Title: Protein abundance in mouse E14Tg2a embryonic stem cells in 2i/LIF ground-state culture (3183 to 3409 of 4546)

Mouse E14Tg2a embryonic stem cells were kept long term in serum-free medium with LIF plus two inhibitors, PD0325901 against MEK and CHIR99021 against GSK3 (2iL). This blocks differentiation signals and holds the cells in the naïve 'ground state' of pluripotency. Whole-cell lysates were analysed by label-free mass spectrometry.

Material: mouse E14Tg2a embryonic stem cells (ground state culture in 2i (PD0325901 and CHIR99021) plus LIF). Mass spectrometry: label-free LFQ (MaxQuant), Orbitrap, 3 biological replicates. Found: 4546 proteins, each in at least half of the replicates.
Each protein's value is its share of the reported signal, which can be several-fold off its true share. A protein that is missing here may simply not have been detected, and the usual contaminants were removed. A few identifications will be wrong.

Pdk1 [Q8BFP9]: 17 ppm; Bag1 [Q60739]: 17 ppm; Znf598 [Q80YR4]: 16 ppm; Itsn1 [Q9Z0R4]: 16 ppm; Smg8 [Q8VE18]: 16 ppm; Pip4k2b [Q80XI4]: 16 ppm; Dcaf7 [P61963]: 16 ppm; Dock1 [Q8BUR4]: 16 ppm; Thg1l [Q9CY52]: 16 ppm; Map2k7 [Q8CE90]: 16 ppm; Scaf4 [Q7TSH6]: 16 ppm; Taf9/Taf9b [Q8VI33]: 16 ppm; Ogfod3 [Q9D136]: 16 ppm; Ube2e3/Ube2e2 [P52483]: 16 ppm; Spice1 [Q8C804]: 16 ppm; Gpx7 [Q99LJ6]: 16 ppm; Ttc9c [Q810A3]: 16 ppm; Rad18 [Q9QXK2]: 16 ppm; Hgh1 [Q8C3I8]: 16 ppm; Wdr48 [Q8BH57]: 16 ppm; Ecd [Q9CS74]: 16 ppm; Riok2 [Q9CQS5]: 16 ppm; Prodh [Q9WU79]: 16 ppm; Asah1 [Q9WV54]: 16 ppm; Rsrc2 [A2RTL5]: 16 ppm.
Cetn3 [O35648]: 16 ppm; Gmpr2 [Q99L27]: 16 ppm; Gtf3c3 [Q3TMP1]: 16 ppm; Endog [O08600]: 16 ppm; Trmt5 [Q9D0C4]: 16 ppm; Prkdc [P97313]: 16 ppm; Taf10 [Q8K0H5]: 16 ppm; Eya3 [P97480]: 16 ppm; Hikeshi [Q9DD02]: 16 ppm, found in 2 of 3; Lancl2 [Q9JJK2]: 16 ppm; Cog1 [Q9Z160]: 16 ppm; Nptn [P97300]: 16 ppm; Fxr2 [F6QH50]: 16 ppm; Fcsk [Q7TMC8]: 16 ppm; Fyttd1 [Q91Z49]: 16 ppm; Gnpat [P98192]: 16 ppm; Spdl1 [Q923A2]: 16 ppm; Cryzl1 [Q921W4]: 16 ppm; Nfs1 [Q9Z1J3]: 16 ppm; Pmf1 [Q9CPV5]: 16 ppm; Irf2bp1 [Q8R3Y8]: 16 ppm; Cog3 [Q8CI04]: 16 ppm; Mon2 [Q80TL7]: 16 ppm; Dgcr8 [Q9EQM6]: 16 ppm; Baiap2 [Q8BKX1]: 16 ppm.
Polr3g [Q6NXY9]: 16 ppm; Apoo [Q9DCZ4]: 16 ppm; Smap [Q9R0P4]: 16 ppm; Vcpip1 [Q8CDG3]: 16 ppm; Bud23 [Q9CY21]: 16 ppm; Lcmt1 [A2RTH5]: 16 ppm; Hddc2 [Q3SXD3]: 16 ppm; Ppt1 [O88531]: 16 ppm; Adat2 [Q6P6J0]: 16 ppm; Luzp1 [Q8R4U7]: 16 ppm; Fam83d [Q9D7I8]: 16 ppm; Golph3 [Q9CRA5]: 16 ppm; Hus1 [Q8BQY8]: 16 ppm; Dda1 [Q9D9Z5]: 15 ppm; Babam1 [Q3UI43]: 15 ppm; Pdcl [Q9DBX2]: 15 ppm; Lrrfip2 [Q91WK0]: 15 ppm; Arl6 [O88848]: 15 ppm; Tango6 [Q8C3S2]: 15 ppm; Tsen34 [Q8BMZ5]: 15 ppm; Mkrn2 [Q9ERV1]: 15 ppm; Gcc1 [Q9D4H2]: 15 ppm, found in 2 of 3; Ttc39b [Q8BYY4]: 15 ppm; Senp1 [P59110]: 15 ppm; Grtp1 [Q9D3N8]: 15 ppm.
Aasdhppt [Q9CQF6]: 15 ppm; Q3U6N9 (UPF0488 protein C8orf33 homolog): 15 ppm; Arl6ip5 [Q8R5J9]: 15 ppm; Tle3 [Q08122]: 15 ppm; Gle1 [Q8R322]: 15 ppm; Cbs [Q91WT9]: 15 ppm; Gaa [P70699]: 15 ppm; BC005624 [Q3TQI7]: 15 ppm; Gpx2 [Q9JHC0]: 15 ppm; Taf6 [Q62311]: 15 ppm; Tollip [Q9QZ06]: 15 ppm; Gca [Q8VC88]: 15 ppm; Cog2 [Q921L5]: 15 ppm; Cox7c [P17665]: 15 ppm, found in 2 of 3; Diaph3 [Q9Z207]: 15 ppm; Znhit6 [Q3UFB2]: 15 ppm; Vps35l [Q8BWQ6]: 15 ppm; Nradd [Q8CJ26]: 15 ppm; Pura [P42669]: 15 ppm; Ppp2r5c [Q60996]: 15 ppm; Ep400 [Q8CHI8]: 15 ppm; Prcc [Q9EQC8]: 15 ppm; Zmym1 [Q3TJB1]: 15 ppm; Hspb8 [Q9JK92]: 15 ppm; Rpl37 [Q9D823]: 15 ppm.
Ppfibp1 [Q8C8U0]: 15 ppm; Gabpb1 [Q00420]: 15 ppm; Mrpl16 [Q99N93]: 15 ppm; Dhrs4 [Q99LB2]: 15 ppm; IntS13 [Q8QZV7]: 15 ppm; Cfl2 [P45591]: 15 ppm; Nipbl [Q6KCD5]: 15 ppm; Fbxw11 [Q5SRY7]: 15 ppm; Zc3h13 [E9Q784]: 15 ppm; Mtm1 [Q9Z2C5]: 15 ppm; Adgre5 [Q9Z0M6]: 15 ppm; Gosr1 [O88630]: 15 ppm; Tmed5 [Q9CXE7]: 15 ppm; Arrb2 [Q91YI4]: 15 ppm; Ascc3 [E9PZJ8]: 15 ppm; Mrpl50 [Q8VDT9]: 15 ppm; Bcl2l14 [Q9CPT0]: 15 ppm; Tlk2/Tlk1 [O55047]: 15 ppm; Acap2 [Q6ZQK5]: 15 ppm; Esyt2 [Q3TZZ7]: 15 ppm; Galnt1 [O08912]: 15 ppm; Foxp4 [Q9DBY0]: 15 ppm; Fdxr [Q61578]: 15 ppm; Mrpl40 [Q9Z2Q5]: 15 ppm; Galt [Q03249]: 15 ppm.
Dusp12 [Q9D0T2]: 15 ppm; Hook2 [Q7TMK6]: 15 ppm; Isg20l2 [Q3U1G5]: 15 ppm; Sec14l1 [A8Y5H7]: 15 ppm; Nectin2 [P32507]: 15 ppm; Cars2 [Q8BYM8]: 15 ppm; Scly [Q9JLI6]: 15 ppm; Timm9 [Q9WV98]: 15 ppm; Aldh1b1 [Q9CZS1]: 15 ppm; Ntmt1 [Q8R2U4]: 15 ppm; Eps15 [P42567]: 15 ppm; Dpp7 [Q9ET22]: 15 ppm; Engase [Q8BX80]: 15 ppm; Hpcal1 [P62748]: 15 ppm; Lims1/Lims2 [Q99JW4]: 14 ppm; Pafah1b2 [Q61206]: 14 ppm; Smad4 [P97471]: 14 ppm; Kbtbd8 [Q3UQV5]: 14 ppm; Mia2 [Q91ZV0]: 14 ppm; Eea1 [Q8BL66]: 14 ppm; Prxl2a [Q9CYH2]: 14 ppm; Nrbp1 [Q99J45]: 14 ppm; Nt5c3a [Q9D020]: 14 ppm; Dcun1d5 [Q9CXV9]: 14 ppm; Tbl1xr1 [Q8BHJ5]: 14 ppm.
Tmed1 [Q3V009]: 14 ppm; Arfgap3 [Q9D8S3]: 14 ppm; Cenpe [Q6RT24]: 14 ppm; Tfb1m [Q8JZM0]: 14 ppm; Acot8 [P58137]: 14 ppm; Vma12 [Q5SYH2]: 14 ppm; Exoc1 [Q8R3S6]: 14 ppm; Bnip1 [Q6QD59]: 14 ppm; Atp1b3 [P97370]: 14 ppm; Ube2v2 [Q9D2M8]: 14 ppm; Scyl2 [Q8CFE4]: 14 ppm; Tmem231 [Q3U284]: 14 ppm; Mpst [Q99J99]: 14 ppm; Stam2 [O88811]: 14 ppm; Prkcd [P28867]: 14 ppm; Golt1b [Q9CR60]: 14 ppm, found in 2 of 3; Mpc2 [Q9D023]: 14 ppm; Npepl1 [Q6NSR8]: 14 ppm; Firrm [Q3TQQ9]: 14 ppm; AU022252 [Q5EBG8]: 14 ppm; Rest [Q8VIG1]: 14 ppm; Pycr3 [Q9DCC4]: 14 ppm; Wasl [Q91YD9]: 14 ppm; Poglut2 [Q9JHP7]: 14 ppm; Dppa3 [Q8QZY3]: 14 ppm.
Rbfox2/Rbfox1 [Q8BP71]: 14 ppm; Nck1 [Q99M51]: 14 ppm; Chmp4c [Q9D7F7]: 14 ppm; Ahdc1 [Q6PAL7]: 14 ppm; Tmtc3 [Q8BRH0]: 14 ppm; Dmap1 [Q9JI44]: 14 ppm; Nol7 [Q9D7Z3]: 14 ppm; Wdr45b [Q9CR39]: 14 ppm; Polr3a [B2RXC6]: 14 ppm; Rp2 [Q9EPK2]: 14 ppm; Pou2f1 [P25425]: 14 ppm; Nek1 [P51954]: 14 ppm; Dmtn [Q9WV69]: 14 ppm; Ppp1r14b [Q62084]: 14 ppm; Tox4 [Q8BU11]: 14 ppm; Iscu [Q9D7P6]: 14 ppm; Mcat [Q8R3F5]: 14 ppm; Snap47 [Q8R570]: 14 ppm; Virma [A2AIV2]: 14 ppm; Paxbp1 [P58501]: 14 ppm; Heatr5b [Q8C547]: 14 ppm; Dync1li2 [Q6PDL0]: 14 ppm; Zfp1005 [A2AU83]: 14 ppm; Ube2g1 [P62254]: 14 ppm; Crot [Q9DC50]: 14 ppm.
Lemd3 [Q9WU40]: 14 ppm; Rcn2 [Q8BP92]: 14 ppm; Rsl24d1 [Q99L28]: 14 ppm; Mrpl42 [Q9CPV3]: 14 ppm; Rap2c [Q8BU31]: 14 ppm; Mt-Cyb [P00158]: 14 ppm; Atp6ap1 [Q9R1Q9]: 14 ppm; Dusp9 [Q7TNL7]: 14 ppm; Hnrnph3 [D3Z3N4]: 14 ppm; Dlgap4 [B1AZP2]: 14 ppm; Snx18 [Q91ZR2]: 14 ppm; Ivd [Q9JHI5]: 14 ppm; Gclc [P97494]: 14 ppm; Mcts2 [Q9CQ21]: 14 ppm; Ech1 [O35459]: 14 ppm; Scamp2 [Q9ERN0]: 14 ppm; Ubxn4 [Q8VCH8]: 14 ppm; Mrpl15 [Q9CPR5]: 14 ppm; Katna1 [Q9WV86]: 14 ppm; M1ap [Q9Z0E1]: 14 ppm; Ints12 [Q9D168]: 14 ppm; Cdca3 [Q99M54]: 14 ppm; Nudt2 [P56380]: 14 ppm; Kdm2a [P59997]: 14 ppm; Nrf1 [Q9WU00]: 14 ppm.
Taok1 [Q5F2E8]: 14 ppm; Snx4 [Q91YJ2]: 14 ppm.